## Caenorhabditis elegans ptr-18 (Patched-related protein 18) [Q9XWL9]

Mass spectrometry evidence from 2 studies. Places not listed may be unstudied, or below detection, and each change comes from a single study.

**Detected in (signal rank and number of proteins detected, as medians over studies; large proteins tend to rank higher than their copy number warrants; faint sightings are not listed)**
- whole body  rank 2900 of 5300 (1 study)
- L4 larva  rank 4100 of 6000 (1 study)

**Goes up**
- whole Caenorhabditis elegans worms | ufd-3 mutant vs wild type | 1.8-fold (n=3)